## Pseudomonas putida accC (Biotin carboxylase)

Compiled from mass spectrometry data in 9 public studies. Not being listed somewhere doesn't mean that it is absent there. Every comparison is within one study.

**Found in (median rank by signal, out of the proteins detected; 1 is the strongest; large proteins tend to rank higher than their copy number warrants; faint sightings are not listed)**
cultured cells; no. 150 of 2100 (8 studies, middle half 130 to 160)

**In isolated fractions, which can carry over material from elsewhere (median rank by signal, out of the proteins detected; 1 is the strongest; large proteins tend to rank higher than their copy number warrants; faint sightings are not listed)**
cultured cells, membranes; no. 520 of 2400 (1 study)

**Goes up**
2-aminoethylphosphonate as sole phosphorus source vs low phosphate, in membrane-enriched fraction of cultured Pseudomonas putida BIRD-1 ΔaepXVW mutant cells: 1.8-fold (n=3)